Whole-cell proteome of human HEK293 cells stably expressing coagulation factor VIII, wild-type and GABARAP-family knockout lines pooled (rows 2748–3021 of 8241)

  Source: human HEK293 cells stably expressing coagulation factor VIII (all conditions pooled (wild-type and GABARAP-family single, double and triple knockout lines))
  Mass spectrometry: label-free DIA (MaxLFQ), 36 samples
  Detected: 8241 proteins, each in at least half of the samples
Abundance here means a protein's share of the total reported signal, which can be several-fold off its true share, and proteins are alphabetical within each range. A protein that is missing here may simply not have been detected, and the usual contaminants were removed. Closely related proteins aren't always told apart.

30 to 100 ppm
  ABCB10 (ATP-binding cassette sub-family B member 10, mitochondrial) [Q9NRK6]
  ABCF3 (ATP-binding cassette sub-family F member 3) [Q9NUQ8]
  ABHD14B (Putative protein-lysine deacylase ABHD14B) [Q96IU4]
  ACAA1 (3-ketoacyl-CoA thiolase, peroxisomal) [P09110]
  ACTR10 (Actin-related protein 10) [Q9NZ32]
  ACY1 (Aminoacylase-1) [Q03154]
  ADAM10 (Disintegrin and metalloproteinase domain-containing protein 10) [O14672]
  ADNP (Activity-dependent neuroprotector homeobox protein) [Q9H2P0]
  AFG2A (ATPase family gene 2 protein homolog A) [Q8NB90]
  AGFG1 (Arf-GAP domain and FG repeat-containing protein 1) [P52594]
  AKAP8L (A-kinase anchor protein 8-like) [Q9ULX6]
  ALG5 (Dolichyl-phosphate beta-glucosyltransferase) [Q9Y673]
  ANK3 (Ankyrin-3) [Q12955]
  ARMC1 (Armadillo repeat-containing protein 1) [Q9NVT9]
  ARPC1B (Actin-related protein 2/3 complex subunit 1B) [O15143]
  ASAH1 (Acid ceramidase) [Q13510]
  ASCC2 (Activating signal cointegrator 1 complex subunit 2) [Q9H1I8]
  ASH2L (Set1/Ash2 histone methyltransferase complex subunit ASH2) [Q9UBL3]
  ATP6V1D (V-type proton ATPase subunit D) [Q9Y5K8]
  AURKB (Aurora kinase B) [Q96GD4]
  BABAM2 (BRISC and BRCA1-A complex member 2) [Q9NXR7]
  BAG3 (BAG family molecular chaperone regulator 3) [O95817]
  BAIAP2L1 (BAR/IMD domain-containing adapter protein 2-like 1) [Q9UHR4]
  BCL7C (B-cell CLL/lymphoma 7 protein family member C) [Q8WUZ0]
  BCS1L (Mitochondrial chaperone BCS1) [Q9Y276]
  BPNT2 (Golgi-resident adenosine 3',5'-bisphosphate 3'-phosphatase) [Q9NX62]
  BRCC3 (Lys-63-specific deubiquitinase BRCC36) [P46736]
  BUD23 (18S rRNA (guanine-N(7))-methyltransferase) [O43709]
  C11orf54 (Ester hydrolase C11orf54) [Q9H0W9]
  CAND2 (Cullin-associated NEDD8-dissociated protein 2) [O75155]
  CBX8 (Chromobox protein homolog 8) [Q9HC52]
  CCDC22 (Coiled-coil domain-containing protein 22) [O60826]
  CCDC25 (Coiled-coil domain-containing protein 25) [Q86WR0]
  CDC16 (Cell division cycle protein 16 homolog) [Q13042]
  CDC27 (Cell division cycle protein 27 homolog) [P30260]
  CDKN2AIP (CDKN2A-interacting protein) [Q9NXV6]
  CENPF (Centromere protein F) [P49454]
  CGGBP1 (CGG triplet repeat-binding protein 1) [Q9UFW8]
  CHAC2 (Glutathione-specific gamma-glutamylcyclotransferase 2) [Q8WUX2]
  CHEK2 (Serine/threonine-protein kinase Chk2) [O96017]
  CIP2A (Protein CIP2A) [Q8TCG1]
  CISD1 (CDGSH iron-sulfur domain-containing protein 1) [Q9NZ45]
  COA6 (Cytochrome c oxidase assembly factor 6 homolog) [Q5JTJ3]
  CORO1B (Coronin-1B) [Q9BR76]
  CRABP2 (Cellular retinoic acid-binding protein 2) [P29373]
  CTSL (Procathepsin L) [P07711]
  DBT (Lipoamide acyltransferase component of branched-chain alpha-keto acid dehydrogenase complex, mitochondrial) [P11182]
  DCTD (Deoxycytidylate deaminase) [P32321]
  DCTN6 (Dynactin subunit 6) [O00399]
  DCUN1D1 (DCN1-like protein 1) [Q96GG9]
  DDX27 (Probable ATP-dependent RNA helicase DDX27) [Q96GQ7]
  DHPS (Deoxyhypusine synthase) [P49366]
  DIP2A (Disco-interacting protein 2 homolog A) [Q14689]
  DMAP1 (DNA methyltransferase 1-associated protein 1) [Q9NPF5]
  DNAAF10 (Dynein axonemal assembly factor 10) [Q96MX6]
  DNAJC13 (DnaJ homolog subfamily C member 13) [O75165]
  DST (Dystonin) [Q03001]
  DYNC2H1 (Cytoplasmic dynein 2 heavy chain 1) [Q8NCM8]
  ECHDC1 (Ethylmalonyl-CoA decarboxylase) [Q9NTX5]
  EED (Polycomb protein EED) [O75530]
  EIF1AD (Probable RNA-binding protein EIF1AD) [Q8N9N8]
  ELAVL2 (ELAV-like protein 2) [Q12926]
  ELOVL5 (Very long chain fatty acid elongase 5) [Q9NYP7]
  EMC10 (ER membrane protein complex subunit 10) [Q5UCC4]
  ERI1 (3'-5' exoribonuclease 1) [Q8IV48]
  ESYT2 (Extended synaptotagmin-2) [A0FGR8]
  EXOC7 (Exocyst complex component 7) [Q9UPT5]
  EXOSC1 (Exosome complex component CSL4) [Q9Y3B2]
  FAIM (Fas apoptotic inhibitory molecule 1) [Q9NVQ4]
  FAM133B (Protein FAM133B) [Q5BKY9]
  FDX1 (Adrenodoxin, mitochondrial) [P10109]
  FHOD1 (FH1/FH2 domain-containing protein 1) [Q9Y613]
  FLII (Protein flightless-1 homolog) [Q13045]
  FTSJ3 (pre-rRNA 2'-O-ribose RNA methyltransferase FTSJ3) [Q8IY81]
  FXR2 (RNA-binding protein FXR2) [P51116]
  GAA (Lysosomal alpha-glucosidase) [P10253]
  GALNT2 (Polypeptide N-acetylgalactosaminyltransferase 2) [Q10471]
  GAMT (Guanidinoacetate N-methyltransferase) [Q14353]
  GBE1 (1,4-alpha-glucan-branching enzyme) [Q04446]
  GBF1 (Golgi-specific brefeldin A-resistance guanine nucleotide exchange factor 1) [Q92538]
  GDPD1 (Lysophospholipase D GDPD1) [Q8N9F7]
  GDPGP1 (GDP-D-glucose phosphorylase 1) [Q6ZNW5]
  GID8 (Glucose-induced degradation protein 8 homolog) [Q9NWU2]
  GINS1 (DNA replication complex GINS protein PSF1) [Q14691]
  GNB4 (Guanine nucleotide-binding protein subunit beta-4) [Q9HAV0]
  GNL3L (Guanine nucleotide-binding protein-like 3-like protein) [Q9NVN8]
  GOLPH3L (Golgi phosphoprotein 3-like) [Q9H4A5]
  GON7 (EKC/KEOPS complex subunit GON7) [Q9BXV9]
  GPAT3 (Glycerol-3-phosphate acyltransferase 3) [Q53EU6]
  GRK2 (Beta-adrenergic receptor kinase 1) [P25098]
  GSTCD (Glutathione S-transferase C-terminal domain-containing protein) [Q8NEC7]
  GTF2A2 (Transcription initiation factor IIA subunit 2) [P52657]
  HACL1 (2-hydroxyacyl-CoA lyase 1) [Q9UJ83]
  HERC2 (E3 ubiquitin-protein ligase HERC2) [O95714]
  HEXIM1 (Protein HEXIM1) [O94992]
  HGH1 (Protein HGH1 homolog) [Q9BTY7]
  HIGD1A (HIG1 domain family member 1A, mitochondrial) [Q9Y241]
  HIP1R (Huntingtin-interacting protein 1-related protein) [O75146]
  HMOX1 (Heme oxygenase 1) [P09601]
  HPF1 (Histone PARylation factor 1) [Q9NWY4]
  HS1BP3 (HCLS1-binding protein 3) [Q53T59]
  IDH2 (Isocitrate dehydrogenase [NADP], mitochondrial) [P48735]
  IGBP1 (Immunoglobulin-binding protein 1) [P78318]
  IPO8 (Importin-8) [O15397]
  IQCB1 (IQ calmodulin-binding motif-containing protein 1) [Q15051]
  IRAK1 (Interleukin-1 receptor-associated kinase 1) [P51617]
  KDELR1 (ER lumen protein-retaining receptor 1) [P24390]
  KIF4A (Chromosome-associated kinesin KIF4A) [O95239]
  KIF5A (Kinesin heavy chain isoform 5A) [Q12840]
  KLC2 (Kinesin light chain 2) [Q9H0B6]
  LACTB2 (Endoribonuclease LACTB2) [Q53H82]
  LEMD3 (Inner nuclear membrane protein Man1) [Q9Y2U8]
  LIG1 (DNA ligase 1) [P18858]
  LPCAT1 (Lysophosphatidylcholine acyltransferase 1) [Q8NF37]
  LPP (Lipoma-preferred partner) [Q93052]
  LRBA (Lipopolysaccharide-responsive and beige-like anchor protein) [P50851]
  LTN1 (E3 ubiquitin-protein ligase listerin) [O94822]
  LXN (Latexin) [Q9BS40]
  LYRM2 (LYR motif-containing protein 2) [Q9NU23]
  LZTFL1 (Leucine zipper transcription factor-like protein 1) [Q9NQ48]
  MAIP1 (m-AAA protease-interacting protein 1, mitochondrial) [Q8WWC4]
  MAN1A1 (Mannosyl-oligosaccharide 1,2-alpha-mannosidase IA) [P33908]
  MAP1LC3B2/MAP1LC3B (Microtubule-associated protein 1 light chain 3 beta 2) [A6NCE7]
  MAP4K4 (Mitogen-activated protein kinase kinase kinase kinase 4) [O95819]
  MAPRE3 (Microtubule-associated protein RP/EB family member 3) [Q9UPY8]
  MCAM (Cell surface glycoprotein MUC18) [P43121]
  MED15 (Mediator of RNA polymerase II transcription subunit 15) [Q96RN5]
  MKI67 (Proliferation marker protein Ki-67) [P46013]
  MMGT1 (ER membrane protein complex subunit 5) [Q8N4V1]
  MMUT (Methylmalonyl-CoA mutase, mitochondrial) [P22033]
  MRPL10 (Large ribosomal subunit protein uL10m) [Q7Z7H8]
  MRPL20 (Large ribosomal subunit protein bL20m) [Q9BYC9]
  MRPL3 (Large ribosomal subunit protein uL3m) [P09001]
  MRPL35 (Large ribosomal subunit protein bL35m) [Q9NZE8]
  MRPS10 (Small ribosomal subunit protein uS10m) [P82664]
  MRPS15 (Small ribosomal subunit protein uS15m) [P82914]
  MT-CO1 (Cytochrome c oxidase subunit 1) [P00395]
  MTIF2 (Translation initiation factor IF-2, mitochondrial) [P46199]
  MTX2 (Metaxin-2) [O75431]
  MVD (Diphosphomevalonate decarboxylase) [P53602]
  MYO18A (Unconventional myosin-XVIIIa) [Q92614]
  NAGK (N-acetyl-D-glucosamine kinase) [Q9UJ70]
  NAPRT (Nicotinate phosphoribosyltransferase) [Q6XQN6]
  NAT14 (Probable N-acetyltransferase 14) [Q8WUY8]
  NBDY (Negative regulator of P-body association) [A0A0U1RRE5]
  NCBP3 (Nuclear cap-binding protein subunit 3) [Q53F19]
  NCS1 (Neuronal calcium sensor 1) [P62166]
  NDUFA11 (NADH dehydrogenase [ubiquinone] 1 alpha subcomplex subunit 11) [Q86Y39]
  NDUFA7 (NADH dehydrogenase [ubiquinone] 1 alpha subcomplex subunit 7) [O95182]
  NELFB (Negative elongation factor B) [Q8WX92]
  NISCH (Nischarin) [Q9Y2I1]
  NIT1 (Deaminated glutathione amidase) [Q86X76]
  NOC4L (Nucleolar complex protein 4 homolog) [Q9BVI4]
  NOP16 (Nucleolar protein 16) [Q9Y3C1]
  NRAS (GTPase NRas) [P01111]
  NSUN4 (5-cytosine rRNA methyltransferase NSUN4) [Q96CB9]
  OCRL (Inositol polyphosphate 5-phosphatase OCRL) [Q01968]
  ORC2 (Origin recognition complex subunit 2) [Q13416]
  OSBPL8 (Oxysterol-binding protein-related protein 8) [Q9BZF1]
  OTUD7B (OTU domain-containing protein 7B) [Q6GQQ9]
  OXA1L (Mitochondrial inner membrane protein OXA1L) [Q15070]
  PASK (PAS domain-containing serine/threonine-protein kinase) [Q96RG2]
  PCCA (Propionyl-CoA carboxylase alpha chain, mitochondrial) [P05165]
  PDK3 ([Pyruvate dehydrogenase (acetyl-transferring)] kinase isozyme 3, mitochondrial) [Q15120]
  PEG10 (Retrotransposon-derived protein PEG10) [Q86TG7]
  PELO (Protein pelota homolog) [Q9BRX2]
  PES1 (Pescadillo homolog) [O00541]
  PEX14 (Peroxisomal membrane protein PEX14) [O75381]
  PHC2 (Polyhomeotic-like protein 2) [Q8IXK0]
  PI4KB (Phosphatidylinositol 4-kinase beta) [Q9UBF8]
  PIEZO2 (Piezo-type mechanosensitive ion channel component 2) [Q9H5I5]
  PIK3C2A (Phosphatidylinositol 4-phosphate 3-kinase C2 domain-containing subunit alpha) [O00443]
  PIK3R4 (Phosphoinositide 3-kinase regulatory subunit 4) [Q99570]
  PIP5K1A (Phosphatidylinositol 4-phosphate 5-kinase type-1 alpha) [Q99755]
  POGLUT1 (Protein O-glucosyltransferase 1) [Q8NBL1]
  POLE4 (DNA polymerase epsilon subunit 4) [Q9NR33]
  POLR2K (DNA-directed RNA polymerases I, II, and III subunit RPABC4) [P53803]
  PPCS (Phosphopantothenate--cysteine ligase) [Q9HAB8]
  PPM1B (Protein phosphatase 1B) [O75688]
  PPM1F (Protein phosphatase 1F) [P49593]
  PPP1R10 (Serine/threonine-protein phosphatase 1 regulatory subunit 10) [Q96QC0]
  PPP2R2D (Serine/threonine-protein phosphatase 2A 55 kDa regulatory subunit B delta isoform) [Q66LE6]
  PPP6R1 (Serine/threonine-protein phosphatase 6 regulatory subunit 1) [Q9UPN7]
  PRCP (Lysosomal Pro-X carboxypeptidase) [P42785]
  PREPL (Prolyl endopeptidase-like) [Q4J6C6]
  PROCR (Endothelial protein C receptor) [Q9UNN8]
  PRRC2B (Protein PRRC2B) [Q5JSZ5]
  PSME4 (Proteasome activator complex subunit 4) [Q14997]
  PSMG3 (Proteasome assembly chaperone 3) [Q9BT73]
  PTBP3 (Polypyrimidine tract-binding protein 3) [O95758]
  PTK7 (Inactive tyrosine-protein kinase 7) [Q13308]
  PTPN2 (Tyrosine-protein phosphatase non-receptor type 2) [P17706]
  PUS1 (Pseudouridylate synthase 1 homolog) [Q9Y606]
  PVR (Poliovirus receptor) [P15151]
  RAB8B (Ras-related protein Rab-8B) [Q92930]
  RAD54L2 (Helicase ARIP4) [Q9Y4B4]
  RAP1A (Ras-related protein Rap-1A) [P62834]
  RBBP5 (Retinoblastoma-binding protein 5) [Q15291]
  RBBP9 (Serine hydrolase RBBP9) [O75884]
  RBM34 (RNA-binding protein 34) [P42696]
  RCOR1 (REST corepressor 1) [Q9UKL0]
  RHOG (Rho-related GTP-binding protein RhoG) [P84095]
  RIOX2 (Ribosomal oxygenase 2) [Q8IUF8]
  RMDN1 (Regulator of microtubule dynamics protein 1) [Q96DB5]
  RNF31 (E3 ubiquitin-protein ligase RNF31) [Q96EP0]
  RNF40 (E3 ubiquitin-protein ligase BRE1B) [O75150]
  RPRD2 (Regulation of nuclear pre-mRNA domain-containing protein 2) [Q5VT52]
  RRAGC (Ras-related GTP-binding protein C) [Q9HB90]
  RRBP1 (Ribosome-binding protein 1) [Q9P2E9]
  RTL8C (Retrotransposon Gag-like protein 8C) [A6ZKI3]
  RWDD1 (RWD domain-containing protein 1) [Q9H446]
  RWDD4 (RWD domain-containing protein 4) [Q6NW29]
  SASS6 (Spindle assembly abnormal protein 6 homolog) [Q6UVJ0]
  SATB2 (DNA-binding protein SATB2) [Q9UPW6]
  SBF1 (Myotubularin-related protein 5) [O95248]
  SCLY (Selenocysteine lyase) [Q96I15]
  SCYL2 (SCY1-like protein 2) [Q6P3W7]
  SEC16A (Protein transport protein Sec16A) [O15027]
  SEC24D (Protein transport protein Sec24D) [O94855]
  SIN3A (Paired amphipathic helix protein Sin3a) [Q96ST3]
  SIX5 (Homeobox protein SIX5) [Q8N196]
  SKIC2 (Superkiller complex protein 2) [Q15477]
  SLC38A1 (Sodium-coupled neutral amino acid symporter 1) [Q9H2H9]
  SLFN11 (Schlafen family member 11) [Q7Z7L1]
  SLTM (SAFB-like transcription modulator) [Q9NWH9]
  SLX9 (Ribosome biogenesis protein SLX9 homolog) [Q9NSI2]
  SMPD4 (Sphingomyelin phosphodiesterase 4) [Q9NXE4]
  SNAP47 (Synaptosomal-associated protein 47) [Q5SQN1]
  SNCA (Alpha-synuclein) [P37840]
  SNX30 (Sorting nexin-30) [Q5VWJ9]
  STEEP1 (STING ER exit protein) [Q9H5V9]
  STXBP1 (Syntaxin-binding protein 1) [P61764]
  SURF2 (Surfeit locus protein 2) [Q15527]
  TATDN1 (Deoxyribonuclease TATDN1) [Q6P1N9]
  TBCEL (Tubulin-specific chaperone cofactor E-like protein) [Q5QJ74]
  TBK1 (Serine/threonine-protein kinase TBK1) [Q9UHD2]
  TDRKH (Tudor and KH domain-containing protein) [Q9Y2W6]
  TFB2M (Dimethyladenosine transferase 2, mitochondrial) [Q9H5Q4]
  TFIP11 (Tuftelin-interacting protein 11) [Q9UBB9]
  THYN1 (Thymocyte nuclear protein 1) [Q9P016]
  TMEM205 (Transmembrane protein 205) [Q6UW68]
  TMEM65 (Transmembrane protein 65) [Q6PI78]
  TMSB15A/TMSB15B/TMSB15C (Thymosin beta-15A) [P0CG34]
  TNKS1BP1 (182 kDa tankyrase-1-binding protein) [Q9C0C2]
  TOE1 (Target of EGR1 protein 1) [Q96GM8]
  TOM1 (Target of Myb1 membrane trafficking protein) [O60784]
  TOX4 (TOX high mobility group box family member 4) [O94842]
  TRAPPC2/TRAPPC2B (Trafficking protein particle complex subunit 2) [P0DI81]
  TRIP6 (Thyroid receptor-interacting protein 6) [Q15654]
  TRMT5 (tRNA (guanine(37)-N(1))-methyltransferase) [Q32P41]
  TRUB2 (Pseudouridylate synthase TRUB2, mitochondrial) [O95900]
  TSPYL1 (Testis-specific Y-encoded-like protein 1) [Q9H0U9]
  TTC19 (Tetratricopeptide repeat protein 19, mitochondrial) [Q6DKK2]
  TTN (Titin) [Q8WZ42]
  TUBGCP4 (Gamma-tubulin complex component 4) [Q9UGJ1]
  UBE3C (Ubiquitin-protein ligase E3C) [Q15386]
  UNG (Uracil-DNA glycosylase) [P13051]
  URB2 (Unhealthy ribosome biogenesis protein 2 homolog) [Q14146]
  USP15 (Ubiquitin carboxyl-terminal hydrolase 15) [Q9Y4E8]
  USP8 (Ubiquitin carboxyl-terminal hydrolase 8) [P40818]
  VAV2 (Guanine nucleotide exchange factor VAV2) [P52735]
  VPS26B (Vacuolar protein sorting-associated protein 26B) [Q4G0F5]
  VPS39 (Vam6/Vps39-like protein) [Q96JC1]
  WDR11 (WD repeat-containing protein 11) [Q9BZH6]
  WDR33 (pre-mRNA 3' end processing protein WDR33) [Q9C0J8]
  WIPF2 (WAS/WASL-interacting protein family member 2) [Q8TF74]
  WNK1 (Serine/threonine-protein kinase WNK1) [Q9H4A3]
  WRNIP1 (ATPase WRNIP1) [Q96S55]
  XRN1 (5'-3' exoribonuclease 1) [Q8IZH2]
  ZC3H14 (Zinc finger CCCH domain-containing protein 14) [Q6PJT7]
  ZC3H18 (Zinc finger CCCH domain-containing protein 18) [Q86VM9]
  ZMAT2 (Zinc finger matrin-type protein 2) [Q96NC0]
  ZNF703 (Zinc finger protein 703) [Q9H7S9]
  ZPR1 (Zinc finger protein ZPR1) [O75312]